## MRPS18B – Small ribosomal subunit protein mS40, Homo sapiens (entries 1 to 226 of 678)

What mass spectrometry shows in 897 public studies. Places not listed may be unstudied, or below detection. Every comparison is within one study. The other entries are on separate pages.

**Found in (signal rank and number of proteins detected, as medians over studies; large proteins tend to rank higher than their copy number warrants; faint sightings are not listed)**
- OV231 cells; rank 250 of 7200 (1 study)
- iPSC-derived dopaminergic neurons; rank 570 of 8800 (1 study)
- HSC-6 cells; rank 360 of 3200 (1 study)
- OV81.2 cells; rank 570 of 7200 (1 study)
- PEO1 cells; rank 600 of 6300 (1 study)
- induced hepatocytes; rank 590 of 5900 (1 study)
- SCC-25 cells; rank 490 of 3300 (1 study)
- KM12 cells; rank 1000 of 6700 (1 study)
- glioblastoma primary cells; rank 830 of 3200 (1 study)
- BLM cells; rank 1300 of 7700 (1 study)
- prostate tumor orthograft (Homo sapiens with Mus musculus); rank 830 of 3000 (1 study)
- NCI-H1975 cells; rank 1400 of 7900 (1 study)
- SK-MEL-147 cells; rank 1400 of 8000 (1 study)
- NCI-H660 cells; rank 1500 of 9500 (1 study)
- SK-MEL-2 cells; rank 1300 of 6600 (1 study)
- MEG-01 cells; rank 1400 of 7300 (2 studies, 1300 to 1500)
- Merkel cell carcinoma xenograft tumor (Homo sapiens with Mus musculus); rank 1700 of 11000 (1 study)
- HEK293T cells (Homo sapiens with Human immunodeficiency virus 1); rank 480 of 800 (1 study)
- hCMEC/D3 cells; rank 1300 of 5500 (2 studies, 440 to 2100)
- KM12C cells; rank 1400 of 6800 (1 study)
- H460 cells; rank 1400 of 6500 (1 study)
- pancreatic cancer cell lines; rank 1000 of 3500 (1 study)
- LS180 cells; rank 1900 of 11000 (1 study)
- NCI-H23 cells; rank 1300 of 5400 (2 studies, 940 to 1700)
- LX-2 cells; rank 1600 of 7300 (2 studies, 1400 to 1700)
- colon cancer cells; rank 1400 of 6100 (1 study)
- VL-17A cells; rank 1500 of 6100 (1 study)
- bladder cancer cell lines; rank 1300 of 4900 (1 study)
- lymphoma cell lines; rank 1800 of 9100 (1 study)
- bile duct; rank 1300 of 4600 (1 study)
- KM12SM cells; rank 1600 of 6700 (1 study)
- mesenchymal stem cells; rank 1600 of 6800 (3 studies, 1600 to 3500)
- prostate cancer cells; rank 1600 of 7100 (3 studies, 1000 to 2300)
- BE(2)-C cells; rank 1500 of 5400 (2 studies, 700 to 2300)
- EGI-1 cells; rank 1600 of 5800 (1 study)
- right atrium; rank 1500 of 5200 (2 studies, 1300 to 1600)
- leukemic stem/progenitor cells; rank 1800 of 7800 (1 study)
- SW620 cells; rank 1700 of 6500 (5 studies, 1300 to 4000)
- OVCAR-3 cells; rank 1900 of 8700 (2 studies, 330 to 3500)
- amniotic fluid cells; rank 1100 of 2700 (1 study)
- glioma stem cells; rank 1800 of 7000 (3 studies, 1100 to 2100)
- WM-266-4 cells; rank 1000 of 2500 (1 study)
- Panc-1 cells; rank 1700 of 6600 (5 studies, 1400 to 2900)
- H292 cells; rank 880 of 1700 (1 study)
- A431 cells; rank 1700 of 6200 (4 studies, 1400 to 2300)
- mobilized peripheral blood CD34+ cells; rank 2000 of 8300 (1 study)
- LS174T cells; rank 1500 of 4700 (2 studies, 1100 to 1800)
- SUIT-2.028 cells; rank 900 of 1700 (1 study)
- proximal tubular epithelial cells; rank 1700 of 6400 (1 study)
- A431/CCKBR cells; rank 1300 of 3500 (1 study)
- HepG2 cells; rank 1700 of 6200 (19 studies, middle half 1400 to 2000)
- MCF10A cells; rank 1600 of 5600 (9 studies, middle half 1400 to 2400)
- OMM2.3 cells; rank 1300 of 3300 (1 study)
- iPSC-derived cardiomyocytes; rank 1700 of 6000 (5 studies, 890 to 3800)
- differentiated neurons; rank 1300 of 3200 (1 study)
- BT12 cells; rank 1100 of 2400 (1 study)
- bone marrow plasma cells; rank 1400 of 3900 (1 study)
- C-28/I2 cells; rank 1400 of 3800 (1 study)
- H1299 cells; rank 1900 of 7300 (3 studies, 1100 to 2800)
- SK-MEL-28 cells; rank 2300 of 11000 (1 study)
- HEK293 Flp-In cells; rank 2100 of 8400 (1 study)
- imBMEP-A cells; rank 1300 of 3500 (1 study)
- LNCaP cells; rank 1600 of 5000 (8 studies, middle half 1300 to 1800)
- trophectoderm-like cells; rank 2100 of 8600 (1 study)
- left atrium; rank 1700 of 5300 (1 study)
- colorectal cancer organoids; rank 1800 of 6200 (3 studies, 960 to 3300)
- 451Lu cells; rank 1500 of 4000 (1 study)
- HCA2 fibroblasts; rank 1000 of 2000 (1 study)
- HepAD38 cells; rank 1500 of 4400 (1 study)
- ABC-1 cells; rank 1300 of 3300 (1 study)
- kidney; rank 1400 of 3700 (2 studies, 1200 to 1700)
- occipital artery; rank 1500 of 4200 (1 study)
- SQ20B cells; rank 1300 of 3200 (1 study)
- JSQ-3 cells; rank 1300 of 3300 (1 study)
- BT40 cells; rank 1600 of 4600 (1 study)
- UM-UC-3 cells; rank 1500 of 4100 (2 studies, 1400 to 1600)
- CD4+ T cells; rank 2100 of 7700 (2 studies, 1800 to 2400)
- CuFi-5 cells; rank 1400 of 3700 (1 study)
- HEK293T cells (Homo sapiens with Severe acute respiratory syndrome coronavirus 2); rank 1700 of 5200 (1 study)
- limbal epithelial stem cells; rank 1500 of 4100 (1 study)
- SK-MEL-239 cells; rank 1700 of 4700 (1 study)
- induced pluripotent stem cells; rank 2100 of 7700 (14 studies, middle half 1800 to 2800)
- brain; rank 1800 of 5500 (2 studies, 1400 to 2200)
- U-87 MG cells; rank 2200 of 7900 (2 studies, 1800 to 2500)
- RH36 cells; rank 1600 of 4300 (1 study)
- neuroblastoma cells; rank 990 of 1600 (1 study)
- MFM223 and MDA-MB-231 cells; rank 2100 of 6900 (1 study)
- HEK293 cells; rank 2000 of 6200 (42 studies, middle half 1500 to 2400)
- RD cells (Homo sapiens with Enterovirus A71); rank 1300 of 2600 (1 study)
- MDA-MB-435 cells; rank 1100 of 2000 (1 study)
- NCI-H292 cells; rank 2000 of 6000 (1 study)
- ChiPS4 cells; rank 1600 of 3900 (1 study)
- RERF-LC-KJ cells; rank 1500 of 3300 (1 study)
- AC16 cells; rank 2100 of 6500 (2 studies, 1800 to 2300)
- Patu-T cells; rank 1300 of 2800 (1 study)
- KYSE-270 cells; rank 2300 of 8300 (1 study)
- fibroblasts; rank 2000 of 6100 (2 studies, 1300 to 2800)
- rectal cancer; rank 1600 of 4000 (1 study)
- Huh7 cells; rank 2200 of 7400 (9 studies, middle half 1700 to 2400)
- 22Rv1 cells; rank 1900 of 5200 (7 studies, 1000 to 3100)
- ERα-CALUX cells; rank 1800 of 4700 (1 study)
- HL-60 cells; rank 1900 of 5500 (4 studies, 1500 to 2800)
- kidney tubules; rank 1800 of 5000 (1 study)
- decidua; rank 1100 of 1900 (1 study)
- AML cells; rank 2000 of 6000 (3 studies, 2000 to 3300)
- high-grade glioma; rank 1800 of 4600 (1 study)
- T47D cells; rank 1900 of 5200 (6 studies, 1300 to 4500)
- pluripotent stem cells; rank 2000 of 5600 (1 study)
- microglia; rank 2200 of 7200 (1 study)
- colon organoids; rank 2300 of 7500 (1 study)
- T-REx-293 cells; rank 2200 of 7100 (2 studies, 1700 to 2700)
- GAMG cells; rank 2200 of 7000 (2 studies)
- SCC13 cells; rank 1700 of 4400 (1 study)
- K562 cells; rank 2100 of 6000 (22 studies, middle half 1600 to 2600)
- HEK293A cells; rank 1800 of 4400 (1 study)
- glioblastoma stem cells; rank 1400 of 2900 (2 studies, 1100 to 1800)
- urothelial cells; rank 2300 of 7500 (1 study)
- heart left ventricle; rank 2000 of 5500 (3 studies, 1900 to 2200)
- SW480 cells; rank 2200 of 6900 (7 studies, 1700 to 4300)
- SW480 and SW620 cells; rank 1600 of 3700 (1 study)
- LNCaP AI cells; rank 2200 of 6700 (1 study)
- left ventricle; rank 1900 of 5000 (5 studies, 1400 to 2200)
- LM3 cells; rank 2000 of 5300 (1 study)
- Flp-In 293 cells; rank 2400 of 7700 (1 study)
- Flp-In T-REx 293 cells; rank 2500 of 8300 (1 study)
- A549 cells (Homo sapiens with Severe acute respiratory syndrome coronavirus 2); rank 1800 of 4500 (3 studies, 1800 to 3400)
- heart; rank 1600 of 3500 (4 studies, 940 to 2800)
- A549 cells (Homo sapiens with Influenza A virus); rank 2300 of 7100 (4 studies, 1700 to 3300)
- RPMI-8226 cells; rank 2100 of 6200 (2 studies, 2000 to 2300)
- SK-BR-3 cells; rank 2000 of 5600 (3 studies, 1400 to 2900)
- A375 cells; rank 2100 of 5900 (12 studies, middle half 1900 to 2700)
- RKO cells; rank 2000 of 5600 (8 studies, middle half 1900 to 2700)
- U2OS cells; rank 2000 of 5400 (15 studies, middle half 1600 to 2400)
- SW1463 cells; rank 2500 of 8600 (1 study)
- 1411H cells; rank 1300 of 2100 (1 study)
- cultured adipocytes; rank 2100 of 6000 (1 study)
- Calu-3 cells; rank 2400 of 7400 (2 studies, 2000 to 2700)
- granulosa cells; rank 1900 of 4600 (3 studies, 1800 to 3200)
- LUHMES cells; rank 1900 of 4700 (2 studies, 1600 to 2200)
- neural stem cells; rank 2500 of 8400 (2 studies, 1600 to 3500)
- naive pluripotent stem cells; rank 1800 of 4300 (1 study)
- A2780 cells; rank 2200 of 6100 (4 studies, 1200 to 3300)
- embryonic stem cells; rank 2300 of 7100 (6 studies, 1700 to 5200)
- acute myeloid leukemia cells; rank 1800 of 4300 (1 study)
- A549 cells (Homo sapiens with Influenza B virus); rank 2000 of 5300 (1 study)
- MelJuSo cells; rank 2000 of 5000 (2 studies, 1800 to 2100)
- QBI-293 cells; rank 2300 of 7000 (1 study)
- HCT116 cells; rank 2000 of 5300 (29 studies, middle half 1600 to 2300)
- HMy2.C1R cells; rank 2400 of 7700 (1 study)
- HAP1 cells; rank 2300 of 7100 (10 studies, middle half 2100 to 2800)
- OMM2.5 cells; rank 1600 of 3400 (1 study)
- hematopoietic stem cells; rank 1600 of 3500 (1 study)
- NCI-H2030 cells; rank 2200 of 6200 (1 study)
- neuroepithelial stem cells; rank 1600 of 3200 (1 study)
- skeletal muscle; rank 1800 of 4200 (3 studies, 1700 to 2000)
- CD4+ CAR-T cells; rank 2000 of 5100 (1 study)
- A1847 cells; rank 1900 of 4400 (1 study)
- skin; rank 1900 of 4700 (1 study)
- trophoblast stem cells; rank 2000 of 5200 (2 studies, 1800 to 2300)
- HBEC3-KT cells; rank 1900 of 4600 (1 study)
- 143B cells; rank 1900 of 4500 (1 study)
- RCC4 cells; rank 2300 of 6300 (1 study)
- SEM cells; rank 2600 of 8100 (1 study)
- skin tumor; rank 2300 of 6500 (1 study)
- HEK293T cells; rank 2100 of 5500 (40 studies, middle half 1600 to 2500)
- NUGC-4 cells; rank 1400 of 2300 (1 study)
- MV4-11 cells; rank 2400 of 6700 (5 studies, 1600 to 3300)
- tumor pericytes; rank 2100 of 5600 (1 study)
- HT-1080 cells; rank 2000 of 5000 (5 studies, 1900 to 3300)
- urothelial cells (Homo sapiens with BK polyomavirus); rank 2500 of 7500 (1 study)
- Jurkat cells; rank 2300 of 6300 (16 studies, middle half 1500 to 3100)
- dermal lymphatic endothelial cells; rank 2000 of 4600 (1 study)
- Ramos cells; rank 2000 of 4500 (5 studies, 1000 to 2900)
- gingival fibroblasts (Homo sapiens with Human alphaherpesvirus 1); rank 2100 of 5200 (1 study)
- iPSC-derived microglia; rank 2400 of 6700 (2 studies, 1700 to 3000)
- myocardium; rank 1600 of 2800 (1 study)
- interventricular septum; rank 2200 of 5400 (1 study)
- B-ALL cells; rank 1200 of 1800 (1 study)
- lung adenocarcinoma cells; rank 2500 of 7100 (2 studies, 1300 to 3700)
- BeWo b30 cells; rank 1900 of 4000 (1 study)
- HGEK-16 gingival keratinocytes (Homo sapiens with Aggregatibacter actinomycetemcomitans); rank 1700 of 3300 (1 study)
- SK-N-SH cells; rank 1700 of 3300 (1 study)
- pancreatic cancer cells; rank 2300 of 6300 (3 studies, 1500 to 3800)
- N/TERT-1 keratinocytes; rank 2400 of 6900 (1 study)
- MCF-7 cells; rank 2200 of 5400 (21 studies, middle half 1700 to 2700)
- AMO-1 cells; rank 1900 of 3900 (2 studies, 1800 to 1900)
- intrahepatic cholangiocarcinoma cell lines; rank 1500 of 2700 (1 study)
- neural progenitor cells; rank 2500 of 7300 (3 studies, 1700 to 2700)
- SU.86.86 cells; rank 2600 of 7900 (1 study)
- HaCaT cells (Homo sapiens with Human alphaherpesvirus 1); rank 2300 of 5800 (1 study)
- PC-3 cells; rank 2400 of 6600 (8 studies, middle half 1800 to 2700)
- OECM-1 cells; rank 2400 of 6700 (1 study)
- HT-29 cells; rank 2600 of 7500 (5 studies, 640 to 3900)
- podocytes; rank 1600 of 2900 (1 study)
- renal proximal tubular epithelial cells; rank 2600 of 7500 (1 study)
- aortic endothelial cells; rank 2800 of 8600 (1 study)
- HD-MB03 cells; rank 2000 of 4300 (2 studies, 1600 to 2400)
- H1688 cells; rank 1400 of 2200 (1 study)
- EA.hy926 cells; rank 2700 of 7900 (2 studies, 1600 to 3700)
- MDA-MB-231 cells; rank 2100 of 4900 (25 studies, middle half 1800 to 2500)
- CHLA-266 cells; rank 1600 of 2700 (1 study)
- HaCaT cells; rank 2300 of 5800 (5 studies, 950 to 4200)
- JHOC-5 cells; rank 2500 of 6900 (2 studies, 2000 to 3000)
- patient-derived glioblastoma cells; rank 1900 of 4100 (1 study)
- Calu-3 cells (Homo sapiens with Severe acute respiratory syndrome coronavirus 2); rank 2600 of 7400 (3 studies, 2000 to 3400)
- SK-N-BE(2)-C cells; rank 2100 of 4700 (1 study)
- prostate cancer organoids; rank 2600 of 7100 (1 study)
- A549 cells (Homo sapiens with Human adenovirus C serotype 5); rank 2300 of 5600 (1 study)
- BT-20 cells; rank 2800 of 8100 (1 study)
- EBC-1 cells; rank 2600 of 7100 (1 study)
- gastric cancer cell lines; rank 2700 of 7500 (1 study)
- cardiac organoids; rank 2200 of 5200 (2 studies, 1600 to 2900)
- SIG-M5 cells; rank 2400 of 5800 (1 study)
- HMC3 cells; rank 2800 of 8100 (2 studies, 2100 to 3500)
- SK-N-SH cells (Homo sapiens with West Nile virus); rank 1800 of 3200 (1 study)
- dermal fibroblasts; rank 2400 of 6200 (4 studies, 1600 to 3200)
- DKFZ-BT40 cells; rank 2300 of 5600 (1 study)
- HepaRG cells; rank 1500 of 2400 (1 study)
- RD cells; rank 2700 of 7700 (2 studies, 1600 to 3800)
- PSN1 cells; rank 2900 of 8900 (1 study)
- temporal artery; rank 2000 of 4200 (1 study)
- renal proximal tubular epithelial cells (Homo sapiens with BK polyomavirus); rank 2700 of 7500 (1 study)
- LS1034 cells; rank 2800 of 7900 (1 study)
- Hs 766T cells; rank 1600 of 2700 (1 study)
- lung endothelial cells; rank 2900 of 8500 (1 study)
- SCC61 cells; rank 1800 of 3300 (1 study)